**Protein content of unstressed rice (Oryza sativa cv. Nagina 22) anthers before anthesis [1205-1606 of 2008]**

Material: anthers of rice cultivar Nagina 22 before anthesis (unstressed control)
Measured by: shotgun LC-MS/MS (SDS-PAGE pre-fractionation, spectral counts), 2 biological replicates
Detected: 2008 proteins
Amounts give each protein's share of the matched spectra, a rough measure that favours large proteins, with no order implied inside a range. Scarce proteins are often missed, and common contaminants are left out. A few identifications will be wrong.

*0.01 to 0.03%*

| id | name |
| --- | --- |
| 4CLL1 | 4-coumarate--CoA ligase-like 1 |
| 4CLL5 | 4-coumarate--CoA ligase-like 5 |
| ABH1 | Nuclear cap-binding protein subunit 1 |
| AGO1A | Protein argonaute 1A |
| ALS1 | Acetolactate synthase 1, chloroplastic |
| ALS2 | Probable acetolactate synthase 2, chloroplastic |
| APX7 | Probable L-ascorbate peroxidase 7, chloroplastic |
| ASB1 | Anthranilate synthase beta subunit 1, chloroplastic |
| CBP | Calcium-binding protein CBP |
| CBP3 | Serine carboxypeptidase 3 |
| CC-1 | Cytochrome c |
| CDKF-1 | Cyclin-dependent kinase F-1 |
| Cht9 | Chitinase 9 |
| CIN2 | Beta-fructofuranosidase, insoluble isoenzyme 2 |
| CINV1 | Cytosolic invertase 1 |
| CML18 | Probable calcium-binding protein CML18 |
| COPZ2 | Coatomer subunit zeta-2 |
| COQ5 | 2-methoxy-6-polyprenyl-1,4-benzoquinol methylase, mitochondrial |
| CUL1 | Cullin-1 |
| CYL1 | Cyclase-like protein 1 |
| DAPB1 | Probable 4-hydroxy-tetrahydrodipicolinate reductase 1, chloroplastic |
| DAPF | Diaminopimelate epimerase, chloroplastic |
| DGK1 | Diacylglycerol kinase 1 |
| DJA7A | Chaperone protein dnaJ A7A, chloroplastic |
| ERDJ2 | DnaJ protein ERDJ2 |
| EXPB4 | Expansin-B4 |
| EXPB8 | Expansin-B8 |
| FAH | Fumarylacetoacetase |
| GEP | Probable glutamyl endopeptidase, chloroplastic |
| GME-2 | GDP-mannose 3,5-epimerase 2 |
| GRXS1 | Monothiol glutaredoxin-S1, mitochondrial |
| HAK2 | Probable potassium transporter 2 |
| HDH | Histidinol dehydrogenase, chloroplastic |
| ILL8 | IAA-amino acid hydrolase ILR1-like 8 |
| ILL9 | IAA-amino acid hydrolase ILR1-like 9 |
| LOC_Os01g01307.1 | translocon-associated protein beta domain containing protein, expressed |
| LOC_Os01g04190.4 | transporter family protein, putative, expressed |
| LOC_Os01g04730.1 | ribosomal protein L24, putative, expressed |
| LOC_Os01g07810.2 | protein of unknown function domain containing protein, expressed |
| LOC_Os01g08410.1 | early fruit mRNA, putative, expressed |
| LOC_Os01g08470.1 | retrotransposon protein, putative, unclassified, expressed |
| LOC_Os01g08760.1 | choline/ethanolamine kinase, putative, expressed |
| LOC_Os01g09890.1 | translation initiation factor SUI1, putative, expressed |
| LOC_Os01g10020.1 | ectonucleotide pyrophosphatase/phosphodiesterase family member 1, putative, expressed |
| LOC_Os01g11880.1 | DJ-1 family protein, putative, expressed |
| LOC_Os01g11970.1 | expressed protein |
| LOC_Os01g15010.1 | miro, putative, expressed |
| LOC_Os01g25460.1 | uncharacterized protein At4g06744 precursor, putative, expressed |
| LOC_Os01g32790.1 | expressed protein |
| LOC_Os01g34480.1 | NAD dependent epimerase/dehydratase family protein, putative, expressed |
| LOC_Os01g34700.1 | dienelactone hydrolase family protein, expressed |
| LOC_Os01g39790.2 | esterase/lipase/thioesterase, putative, expressed |
| LOC_Os01g40340.2 | SIT4 phosphatase-associated protein domain containing protein, expressed |
| LOC_Os01g42820.2 | RNA recognition motif containing protein, putative, expressed |
| LOC_Os01g48910.2 | AMP-binding enzyme, putative, expressed |
| LOC_Os01g50360.1 | NAC domain containing protein, putative, expressed |
| LOC_Os01g51220.1 | transport protein particle component, Bet3, domain containing protein, expressed |
| LOC_Os01g51300.2 | WD domain, G-beta repeat domain containing protein, expressed |
| LOC_Os01g51390.1 | mitochondrial-processing peptidase subunit, mitochondrial precursor, putative, expressed |
| LOC_Os01g51870.1 | methyltransferase, putative, expressed |
| LOC_Os01g52390.1 | plasminogen activator inhibitor 1 RNA-binding protein, putative, expressed |
| LOC_Os01g52460.1 | regulator of ribonuclease, putative, expressed |
| LOC_Os01g53000.1 | trehalose synthase, putative, expressed |
| LOC_Os01g53910.1 | dehydrogenase, putative, expressed |
| LOC_Os01g55780.1 | glycerophosphoryl diester phosphodiesterase family protein, putative, expressed |
| LOC_Os01g56150.1 | OsProCP1 - Putative Lysosomal Pro-x Carboxypeptidase homologue, expressed |
| LOC_Os01g56460.1 | mitochondrial glycoprotein, putative, expressed |
| LOC_Os01g56910.1 | expressed protein |
| LOC_Os01g57450.1 | universal stress protein domain containing protein, putative, expressed |
| LOC_Os01g57570.1 | NADPH-dependent FMN reductase domain containing protein, expressed |
| LOC_Os01g58640.1 | nucleotide pyrophosphatase/phosphodiesterase, putative, expressed |
| LOC_Os01g59740.1 | expressed protein |
| LOC_Os01g60440.1 | HEAT repeat family protein, putative, expressed |
| LOC_Os01g61410.3 | NADH-ubiquinone oxidoreductase, mitochondrial precursor, putative, expressed |
| LOC_Os01g64262.1 | hydrolase, alpha/beta fold family, putative, expressed |
| LOC_Os01g64650.1 | VAMP-like protein YKT62, putative, expressed |
| LOC_Os01g66700.1 | beta-hexosaminidase precursor, putative, expressed |
| LOC_Os01g71270.1 | eukaryotic peptide chain release factor subunit 1-1, putative, expressed |
| LOC_Os01g74280.1 | TGD2, putative, expressed |
| LOC_Os02g01170.1 | HECT-domain domain containing protein, expressed |
| LOC_Os02g01230.1 | ribosomal protein, putative, expressed |
| LOC_Os02g01300.1 | invertase/pectin methylesterase inhibitor family protein, putative, expressed |
| LOC_Os02g01450.1 | expressed protein |
| LOC_Os02g01520.1 | IQ calmodulin-binding motif family protein, putative, expressed |
| LOC_Os02g02240.1 | expressed protein |
| LOC_Os02g04320.2 | WD domain, G-beta repeat domain containing protein, expressed |
| LOC_Os02g04540.1 | retrotransposon protein, putative, unclassified, expressed |
| LOC_Os02g06480.2 | SCO1 protein homolog, mitochondrial precursor, putative, expressed |
| LOC_Os02g06890.1 | OTU-like cysteine protease family protein, putative, expressed |
| LOC_Os02g07160.1 | glyoxalase family protein, putative, expressed |
| LOC_Os02g10190.1 | DUF1680 domain containing protein, putative, expressed |
| LOC_Os02g11060.1 | WD domain, G-beta repeat domain containing protein, expressed |
| LOC_Os02g13130.2 | KH domain-containing protein, putative, expressed |
| LOC_Os02g13840.1 | citrate synthase, putative, expressed |
| LOC_Os02g14760.2 | CID11, putative, expressed |
| LOC_Os02g14780.2 | splicing factor 3 subunit 1, putative, expressed |
| LOC_Os02g14929.1 | T-complex protein, putative, expressed |
| LOC_Os02g17240.1 | ATROPGEF7/ROPGEF7, putative, expressed |
| LOC_Os02g19924.1 | aminotransferase, classes I and II, domain containing protein, expressed |
| LOC_Os02g21660.3 | L1P family of ribosomal proteins domain containing protein, expressed |
| LOC_Os02g24634.1 | photosystem II D2 protein, putative, expressed |
| LOC_Os02g26320.1 | fasciclin-like arabinogalactan precursor protein, putative, expressed |
| LOC_Os02g29480.1 | RNA-binding protein-like, putative, expressed |
| LOC_Os02g32740.1 | SNARE domain containing protein, putative, expressed |
| LOC_Os02g34884.1 | SacI homology domain containing protein, expressed |
| LOC_Os02g35160.1 | ligatin, putative, expressed |
| LOC_Os02g35760.1 | STRUBBELIG-RECEPTOR FAMILY 7 precursor, putative, expressed |
| LOC_Os02g36600.1 | aldose 1-epimerase, putative, expressed |
| LOC_Os02g37430.1 | LSM domain containing protein, expressed |
| LOC_Os02g37910.1 | expressed protein |
| LOC_Os02g38220.1 | eukaryotic translation initiation factor 4B, putative, expressed |
| LOC_Os02g38290.2 | cytochrome P450, putative, expressed |
| LOC_Os02g39550.1 | calcium-binding mitochondrial protein anon-60Da, putative, expressed |
| LOC_Os02g39950.1 | EF hand family protein, putative, expressed |
| LOC_Os02g41470.1 | tRNA synthetases class II domain containing protein, expressed |
| LOC_Os02g42940.1 | MSP domain containing protein, expressed |
| LOC_Os02g45540.1 | synthase, putative, expressed |
| LOC_Os02g46150.1 | GAMM1 protein-like, putative, expressed |
| LOC_Os02g46962.1 | VHS and GAT domain containing protein, expressed |
| LOC_Os02g46990.1 | AAA-type ATPase family protein, putative, expressed |
| LOC_Os02g47940.1 | aminotransferase, classes I and II, domain containing protein, expressed |
| LOC_Os02g48360.1 | pyrophosphate--fructose 6-phosphate 1-phosphotransferase subunit alpha, putative, expressed |
| LOC_Os02g48620.1 | tetratricopeptide repeat, putative, expressed |
| LOC_Os02g48630.1 | expressed protein |
| LOC_Os02g48660.1 | 60S ribosomal protein L31, putative, expressed |
| LOC_Os02g49090.1 | WD domain, G-beta repeat domain containing protein, expressed |
| LOC_Os02g49320.1 | sucrase-related, putative, expressed |
| LOC_Os02g50140.1 | caleosin related protein, putative, expressed |
| LOC_Os02g51100.1 | arsenical pump-driving ATPase, putative, expressed |
| LOC_Os02g51430.2 | SEC6, putative, expressed |
| LOC_Os02g52390.1 | M16 domain containing zinc peptidase, putative, expressed |
| LOC_Os02g52430.1 | regulator of ribonuclease, putative, expressed |
| LOC_Os02g53860.1 | OsSub22 - Putative Subtilisin homologue, expressed |
| LOC_Os02g54600.1 | - STE kinases include homologs to sterile 7, sterile 11 and sterile 20 from yeast, expressed |
| LOC_Os02g55010.1 | expressed protein |
| LOC_Os02g56110.2 | AP-1 complex subunit gamma-1, putative, expressed |
| LOC_Os02g57690.1 | kelch repeat protein, putative, expressed |
| LOC_Os03g01420 | expressed protein |
| LOC_Os03g01900 | 40S ribosomal protein S17, putative, expressed |
| LOC_Os03g01910 | transcription factor BTF3, putative, expressed |
| LOC_Os03g03450 | anthranilate phosphoribosyltransferase, chloroplast precursor, putative, expressed |
| LOC_Os03g03920 | Ubiquitin family domain containing protein, expressed |
| LOC_Os03g04260 | glutathione S-transferase, putative, expressed |
| LOC_Os03g04960 | cysteinyl-tRNA synthetase, putative, expressed |
| LOC_Os03g05710 | acetyltransferase, GNAT family, putative, expressed |
| LOC_Os03g05740 | ras-related protein, putative, expressed |
| LOC_Os03g07140 | male sterility protein, putative, expressed |
| LOC_Os03g08810 | expressed protein |
| LOC_Os03g10370 | ADP-ribosylation factor, putative, expressed |
| LOC_Os03g10940 | casein kinase II subunit alpha-2, putative, expressed |
| LOC_Os03g13380 | transmembrane 9 superfamily member, putative, expressed |
| LOC_Os03g15120 | imidazole glycerol phosphate synthase hisHF, chloroplast precursor, putative, expressed |
| LOC_Os03g17030 | polyadenylate-binding protein, putative, expressed |
| LOC_Os03g17270 | expressed protein |
| LOC_Os03g19250 | AMP-binding enzyme, putative, expressed |
| LOC_Os03g19610 | pectinesterase, putative, expressed |
| LOC_Os03g20630 | histidine triad family protein, putative, expressed |
| LOC_Os03g21490 | ABC transporter, ATP-binding protein, putative, expressed |
| LOC_Os03g24580 | transmembrane protein 85, putative, expressed |
| LOC_Os03g27290.1 | cytochrome c oxidase subunit, putative, expressed |
| LOC_Os03g38390 | GDSL-like lipase/acylhydrolase, putative, expressed |
| LOC_Os03g44420 | tubulin/FtsZ domain containing protein, putative, expressed |
| LOC_Os03g44484 | DNA-directed RNA polymerase II subunit RPB2, putative, expressed |
| LOC_Os03g44660 | cytosolic 5-nucleotidase III, putative, expressed |
| LOC_Os03g45390 | glucan endo-1,3-beta-glucosidase precursor, putative, expressed |
| LOC_Os03g50300 | CASP, putative, expressed |
| LOC_Os03g50325.1 | phosphatidylinositol 4-kinase, putative, expressed |
| LOC_Os03g51000 | 3,4-dihydroxy-2-butanone kinase, putative, expressed |
| LOC_Os03g51140 | HEAT repeat family protein, putative, expressed |
| LOC_Os03g54890 | ribosomal protein L13, putative, expressed |
| LOC_Os03g55040 | UDP-glucoronosyl and UDP-glucosyl transferase domain containing protein, expressed |
| LOC_Os03g55150 | eukaryotic translation initiation factor 5A, putative, expressed |
| LOC_Os03g56670 | photosystem I reaction center subunit III, chloroplast precursor, putative, expressed |
| LOC_Os03g58700 | vacuolar protein sorting-associated protein 35, putative, expressed |
| LOC_Os03g59610 | oxidoreductase, short chain dehydrogenase/reductase family protein, putative, expressed |
| LOC_Os03g60370 | histidine acid phosphatase, putative, expressed |
| LOC_Os03g60380 | cinnamoyl CoA reductase, putative, expressed |
| LOC_Os03g61990 | glycine-rich RNA-binding protein 7, putative, expressed |
| LOC_Os03g62620 | late embryogenesis abundant protein, putative, expressed |
| LOC_Os04g04020.1 | protein transport protein Sec24-like, putative, expressed |
| LOC_Os04g04254.2 | sterol 3-beta-glucosyltransferase, putative, expressed |
| LOC_Os04g05050.2 | pectate lyase precursor, putative, expressed |
| LOC_Os04g16770.1 | photosynthetic reaction center protein, putative, expressed |
| LOC_Os04g18200.1 | dihydrodipicolinate synthase, chloroplast precursor, putative, expressed |
| LOC_Os04g20164.1 | amine oxidase precursor, putative, expressed |
| LOC_Os04g20220.1 | elongation factor Tu, putative, expressed |
| LOC_Os04g20420.1 | DNA binding protein, putative, expressed |
| LOC_Os04g25410.1 | pentatricopeptide repeat domain containing protein, putative, expressed |
| LOC_Os04g25490.1 | cytokinin-O-glucosyltransferase 2, putative, expressed |
| LOC_Os04g33220.1 | SAM domain family protein, expressed |
| LOC_Os04g35570.1 | Regulator of chromosome condensation domain containing protein, expressed |
| LOC_Os04g35900.1 | translocon Tic40, putative, expressed |
| LOC_Os04g36620.1 | hydrolase, alpha/beta fold family domain containing protein, expressed |
| LOC_Os04g36859.1 | signal peptidase complex subunit 2, putative, expressed |
| LOC_Os04g37500.1 | glutamate decarboxylase, putative, expressed |
| LOC_Os04g38390.1 | wound/stress protein, putative, expressed |
| LOC_Os04g39040.1 | UBA and UBX domain-containing protein, putative, expressed |
| LOC_Os04g40660.3 | MA3 domain containing protein, expressed |
| LOC_Os04g40874.1 | glucose-6-phosphate 1-dehydrogenase, cytoplasmic isoform, putative, expressed |
| LOC_Os04g42320.1 | AT hook motif family protein, expressed |
| LOC_Os04g42580.1 | carboxyvinyl-carboxyphosphonate phosphorylmutase, putative, expressed |
| LOC_Os04g50820.1 | oligopeptide transporter, putative, expressed |
| LOC_Os04g51340.1 | pectinacetylesterase domain containing protein, expressed |
| LOC_Os04g51690.1 | glycosyl hydrolase family 47 domain contain protein, expressed |
| LOC_Os04g51910.1 | proteasome/cyclosome repeat containing protein, expressed |
| LOC_Os04g52320.1 | QRT3, putative, expressed |
| LOC_Os04g52760.1 | gamma-soluble NSF attachment protein, putative, expressed |
| LOC_Os04g55850.1 | nuclease PA3, putative, expressed |
| LOC_Os04g55960.1 | NADPH reductase, putative, expressed |
| LOC_Os04g56070.1 | COP9 signalosome complex subunit 5b, putative, expressed |
| LOC_Os04g56290.2 | aldose 1-epimerase, putative, expressed |
| LOC_Os04g56590.1 | ATP/GTP binding protein, putative, expressed |
| LOC_Os04g59310.1 | phospholipase C, putative, expressed |
| LOC_Os05g01050.2 | DNA-binding protein-related, putative, expressed |
| LOC_Os05g03480.2 | acyl-coenzyme A dehydrogenase, mitochondrial precursor, putative, expressed |
| LOC_Os05g05740.1 | proline synthetase co-transcribed bacterial homolog protein, putative, expressed |
| LOC_Os05g06500.1 | universal stress protein domain containing protein, putative, expressed |
| LOC_Os05g07090.3 | acyl-coenzyme A dehydrogenase, mitochondrial precursor, putative, expressed |
| LOC_Os05g11550.2 | serine/threonine protein phosphatase 5, putative, expressed |
| LOC_Os05g14750.1 | - ACG kinases include homologs to PKA, PKG and PKC, expressed |
| LOC_Os05g19030.2 | expressed protein |
| LOC_Os05g22970.1 | glyoxalase family protein, putative, expressed |
| LOC_Os05g30240.1 | PPR repeat domain containing protein, putative, expressed |
| LOC_Os05g31490.1 | golgi transport complex protein-related, putative, expressed |
| LOC_Os05g33100.1 | endo-1,3 |
| LOC_Os05g33210.2 | cytochrome b-c1 complex subunit 9, putative, expressed |
| LOC_Os05g33260.2 | 1-5-phosphoribosyl-5-5-phosphoribosylaminomethylideneaminoimidazole-4-carboxamide isomerase, chloroplast precursor, putative, expressed |
| LOC_Os05g35580.1 | amidophosphoribosyltransferase, chloroplast precursor, putative, expressed |
| LOC_Os05g37120.1 | sec23/Sec24 zinc finger family protein, expressed |
| LOC_Os05g40300.2 | expressed protein |
| LOC_Os05g42230.1 | universal stress protein domain containing protein, putative, expressed |
| LOC_Os05g42448.1 | retrotransposon protein, putative, unclassified, expressed |
| LOC_Os05g43440.1 | single-stranded DNA-binding protein, putative, expressed |
| LOC_Os05g43830.2 | hydrolase, alpha/beta fold family domain containing protein, expressed |
| LOC_Os05g44922.1 | 6-phosphofructokinase, putative, expressed |
| LOC_Os05g45300.1 | enoyl-CoA hydratase/isomerase family protein, putative, expressed |
| LOC_Os05g48340.2 | proteasome-related, putative, expressed |
| LOC_Os05g51180.1 | hyaluronan/mRNA binding family domain containing protein, expressed |
| LOC_Os05g51750.1 | aspartyl protease family protein, putative, expressed |
| LOC_Os06g01490.1 | monocopper oxidase, putative, expressed |
| LOC_Os06g02470.1 | ATOZI1, putative, expressed |
| LOC_Os06g04280.1 | 3-phosphoshikimate 1-carboxyvinyltransferase, chloroplast precursor, putative, expressed |
| LOC_Os06g05080.1 | cytochrome c oxidase subunit 5B, mitochondrial precursor, putative, expressed |
| LOC_Os06g06290.1 | GDSL-like lipase/acylhydrolase, putative, expressed |
| LOC_Os06g06820.1 | hydrolase, alpha/beta fold family domain containing protein, expressed |
| LOC_Os06g07960.1 | cystathionine gamma-synthase, putative, expressed |
| LOC_Os06g09850.3 | 25.3 kDa vesicle transport protein, putative, expressed |
| LOC_Os06g11090.1 | CXE carboxylesterase, putative, expressed |
| LOC_Os06g11180.1 | OsPOP12 - Putative Prolyl Oligopeptidase homologue, expressed |
| LOC_Os06g12580.1 | pro-resilin precursor, putative, expressed |
| LOC_Os06g20150.1 | peroxidase precursor, putative, expressed |
| LOC_Os06g36400.1 | HAD superfamily phosphatase, putative, expressed |
| LOC_Os06g40040.1 | protein of unknown function domain containing protein, expressed |
| LOC_Os06g43640.2 | Ser/Thr protein phosphatase family protein, putative, expressed |
| LOC_Os06g44374.1 | protein transport protein SEC61 subunit gamma, putative, expressed |
| LOC_Os06g45150.1 | pollen allergen, putative, expressed |
| LOC_Os06g48050.2 | expressed protein |
| LOC_Os06g49890.1 | coiled-coil domain-containing protein 90A, mitochondrial precursor, putative, expressed |
| LOC_Os07g01260.1 | la domain containing protein, expressed |
| LOC_Os07g01780.1 | GTPase activating protein, putative, expressed |
| LOC_Os07g01870.1 | ribosomal protein L13, putative, expressed |
| LOC_Os07g02210.1 | eukaryotic translation initiation factor 5A, putative, expressed |
| LOC_Os07g03160.1 | WD domain, G-beta repeat domain containing protein, expressed |
| LOC_Os07g07550.1 | galactose-1-phosphate uridyl transferase, putative, expressed |
| LOC_Os07g09330.1 | inositol-1-monophosphatase, putative, expressed |
| LOC_Os07g10590.1 | transporter family protein, putative, expressed |
| LOC_Os07g12530.2 | ABC1 family domain containing protein, putative, expressed |
| LOC_Os07g13590.1 | expressed protein |
| LOC_Os07g37730.1 | NADH-ubiquinone oxidoreductase, mitochondrial precursor, putative, expressed |
| LOC_Os07g38580.1 | zinc finger family protein, putative, expressed |
| LOC_Os07g39070.1 | 5-formyltetrahydrofolate cyclo-ligase, putative, expressed |
| LOC_Os07g39560.3 | RNA recognition motif containing protein, putative, expressed |
| LOC_Os07g40580.1 | eukaryotic translation initiation factor 5A, putative, expressed |
| LOC_Os07g41730.1 | OsPOP16 - Putative Prolyl Oligopeptidase homologue, expressed |
| LOC_Os07g41820.1 | stress responsive A/B Barrel domain containing protein, expressed |
| LOC_Os07g42632.3 | folic acid synthesis protein, putative, expressed |
| LOC_Os07g44740.1 | chaperonin, putative, expressed |
| LOC_Os07g47510.1 | stress-related protein, putative, expressed |
| LOC_Os07g48160.1 | alpha-galactosidase precursor, putative, expressed |
| LOC_Os07g48300.1 | eukaryotic translation initiation factor 2 subunit beta, putative, expressed |
| LOC_Os07g48460.1 | stress responsive protein, putative, expressed |
| LOC_Os08g02030.1 | transferase family protein, putative, expressed |
| LOC_Os08g06450.1 | cytidylyltransferase domain containing protein, expressed |
| LOC_Os08g09100.1 | RNA recognition motif containing protein, putative, expressed |
| LOC_Os08g17600.1 | SNARE domain containing protein, putative, expressed |
| LOC_Os08g19850.1 | threonyl-tRNA synthetase, mitochondrial precursor, putative, expressed |
| LOC_Os08g22354.2 | polyadenylate-binding protein, putative, expressed |
| LOC_Os08g23730.1 | class I glutamine amidotransferase, putative, expressed |
| LOC_Os08g27850.1 | endothelial differentiation-related factor 1, putative, expressed |
| LOC_Os08g37380.2 | glucose-6-phosphate isomerase, putative, expressed |
| LOC_Os08g41730.1 | peptidase, T1 family, putative, expressed |
| LOC_Os08g41830.1 | sulfite oxidase, putative, expressed |
| LOC_Os08g42050.1 | emp24/gp25L/p24 family protein, putative, expressed |
| LOC_Os08g43170.1 | hydroxymethylglutaryl-CoA synthase, putative, expressed |
| LOC_Os08g44660.1 | EF hand family protein, putative, expressed |
| LOC_Os08g44680.1 | photosystem I reaction center subunit II, chloroplast precursor, putative, expressed |
| LOC_Os08g45230.1 | ENTH domain containing protein, expressed |
| LOC_Os09g03890.1 | octicosapeptide/Phox/Bem1p, putative, expressed |
| LOC_Os09g08430.1 | ribosomal protein L22, putative, expressed |
| LOC_Os09g11250.1 | co-chaperone GrpE protein, putative, expressed |
| LOC_Os09g24540.1 | peptidyl-prolyl cis-trans isomerase, putative, expressed |
| LOC_Os09g26360.1 | pectinesterase, putative, expressed |
| LOC_Os09g26700.1 | choline/ethanolamine kinase, putative, expressed |
| LOC_Os09g26730.1 | chaperonin, putative, expressed |
| LOC_Os09g28050.1 | asparate aminotransferase, putative, expressed |
| LOC_Os09g31458.1 | expressed protein |
| LOC_Os09g32230.1 | vignain precursor, putative, expressed |
| LOC_Os09g32370.1 | gp176, putative, expressed |
| LOC_Os09g32526.1 | peptidyl-prolyl cis-trans isomerase, FKBP-type, putative, expressed |
| LOC_Os09g33810.5 | ankyrin repeat domain containing protein, putative, expressed |
| LOC_Os09g36800.1 | 3-dehydroquinate synthase, putative, expressed |
| LOC_Os09g39180.1 | RNA recognition motif containing protein, putative, expressed |
| LOC_Os09g39550.1 | expressed protein |
| LOC_Os09g39950.1 | POEI23 - Pollen Ole e I allergen and extensin family protein precursor, expressed |
| LOC_Os10g06720 | aldose 1-epimerase, putative, expressed |
| LOC_Os10g10500 | vacuolar ATP synthase 98 kDa subunit, putative, expressed |
| LOC_Os10g10990 | transcription initiation factor IIF, alpha subunit domain containing protein, expressed |
| LOC_Os10g33230 | RNA recognition motif containing protein, putative, expressed |
| LOC_Os10g33680 | serine/threonine-protein phosphatase 2A regulatory subunit B subunitbeta, putative, expressed |
| LOC_Os10g34180 | transcription factor BTF3, putative, expressed |
| LOC_Os10g34370 | expressed protein |
| LOC_Os10g35470 | oxidoreductase, putative, expressed |
| LOC_Os10g35690 | ribosomal protein S18 containing protein, expressed |
| LOC_Os10g38050 | HOTHEAD precursor, putative, expressed |
| LOC_Os10g40110 | GTP binding protein, putative, expressed |
| LOC_Os10g41470 | 60S ribosomal protein L27-3, putative, expressed |
| LOC_Os11g01300 | protein transport protein Sec61 subunit beta, putative, expressed |
| LOC_Os11g01600 | macrophage migration inhibitory factor, putative, expressed |
| LOC_Os11g07440 | plant neutral invertase domain containing protein, expressed |
| LOC_Os11g07922 | short chain dehydrogenase/reductase protein, putative, expressed |
| LOC_Os11g10750 | OsSCP48 - Putative Serine Carboxypeptidase homologue, expressed |
| LOC_Os11g11020 | DAG protein, chloroplast precursor, putative, expressed |
| LOC_Os11g16320 | expressed protein |
| LOC_Os11g26860 | serine hydroxymethyltransferase, mitochondrial precursor, putative, expressed |
| LOC_Os11g36470 | ubiquitin carboxyl-terminal hydrolase 21, putative, expressed |
| LOC_Os11g43890 | WD domain, G-beta repeat domain containing protein, expressed |
| LOC_Os11g45720 | pectinesterase, putative, expressed |
| LOC_Os12g03530 | alpha-N-arabinofuranosidase, putative, expressed |
| LOC_Os12g05430 | ribosomal protein L24, putative, expressed |
| LOC_Os12g05650 | ACT domain containing protein, expressed |
| LOC_Os12g19470.1 | ribulose bisphosphate carboxylase small chain, chloroplast precursor, putative, expressed |
| LOC_Os12g24080 | HECT-domain domain containing protein, expressed |
| LOC_Os12g25710 | bifunctional aminoacyl-tRNA synthetase, putative, expressed |
| LOC_Os12g31800 | glycine-rich RNA-binding protein 7, putative, expressed |
| LOC_Os12g32240 | eukaryotic translation initiation factor 5A, putative, expressed |
| LOC_Os12g34018.1 | ATP synthase protein YMF19, putative, expressed |
| MCCA | Methylcrotonoyl-CoA carboxylase subunit alpha, mitochondrial |
| MGD1 | Probable monogalactosyldiacylglycerol synthase 1, chloroplastic |
| MSBP1 | Membrane steroid-binding protein 1 |
| MSRA2-1 | Peptide methionine sulfoxide reductase A2-1 |
| MSRA4 | Peptide methionine sulfoxide reductase A4, chloroplastic |
| Os01g0233000 | Salt stress root protein RS1 |
| Os01g0502700 | Probable histone H2A.5 |
| Os01g0587000 | Probable V-type proton ATPase subunit d |
| Os01g0723600 | Ribose-phosphate pyrophosphokinase 3, chloroplastic |
| Os01g0969100 | UDP-D-apiose/UDP-D-xylose synthase |
| Os02g0506500 | Ubiquitin-like modifier-activating enzyme 5 |
| Os02g0576700 | NAP1-related protein 2 |
| Os02g0805200 | Proliferating cell nuclear antigen |
| Os03g0617900 | Probable N-acetyl-gamma-glutamyl-phosphate reductase, chloroplastic |
| Os03g0784700 | Ferredoxin--NADP reductase, root isozyme, chloroplastic |
| Os04g0105500 | UMP-CMP kinase 2 |
| Os04g0338000 | Probable aldo-keto reductase 2 |
| Os04g0500900 | Probable protein phosphatase 2C 42 |
| Os04g0650000 | Oryzain alpha chain |
| Os04g0674400 | Anamorsin homolog 1 |
| Os06g0167600 | Proteasome subunit alpha type-4-2 |
| Os06g0231050 | Casparian strip membrane protein 3 |
| Os06g0508700 | Probable methionine--tRNA ligase |
| Os07g0507000 | Probable protein phosphatase 2C 62 |
| Os07g0577700 | Succinate--CoA ligase [ADP-forming] subunit alpha, mitochondrial |
| Os07g0689300 | Lon protease homolog, mitochondrial |
| Os10g0205200 | Ubiquitin-fold modifier-conjugating enzyme 1 |
| Os12g0429200 | Beta-galactosidase 15 |
| Os12g0611200 | DEAD-box ATP-dependent RNA helicase 9 |
| P58B | DnaJ protein P58IPK homolog B |
| PDS | 15-cis-phytoene desaturase, chloroplastic/chromoplastic |
| PIP1-2 | Probable aquaporin PIP1-2 |
| PIP2-2 | Probable aquaporin PIP2-2 |
| PLIM2B | LIM domain-containing protein PLIM2b |
| PP2A1 | Serine/threonine-protein phosphatase PP2A-1 catalytic subunit |
| PP2A2 | Serine/threonine-protein phosphatase PP2A-2 catalytic subunit |
| PYRB | Aspartate carbamoyltransferase, chloroplastic |
| RBP-208 | RNA-binding protein 208 |
| RGP2 | Ras-related protein RGP2 |
| RPL7A-1 | Large ribosomal subunit protein eL8z |
| SC34 | Large ribosomal subunit protein uL16z |
| SDH5 | Succinate dehydrogenase subunit 5, mitochondrial |
| SG12 | Large ribosomal subunit protein uL16y |
| SLY1 | SEC1 family transport protein SLY1 |
| SODCP | Superoxide dismutase [Cu-Zn], chloroplastic |
| SPS2 | Probable sucrose-phosphate synthase 2 |
| SUS4 | Sucrose synthase 4 |
| SWEET1A | Bidirectional sugar transporter SWEET1a |
| TAR1 | Tryptophan aminotransferase-related protein 1 |
| TPR1 | Protein TPR1 |
| U2AF65B | Splicing factor U2af large subunit B |
| UEL-3 | Probable UDP-arabinose 4-epimerase 3 |
| URA6 | UMP-CMP kinase 3 |
| URH1 | Probable uridine nucleosidase 1 |
| VDAC2 | Mitochondrial outer membrane protein porin 2 |
| VPS9A | Vacuolar protein sorting-associated protein 9A |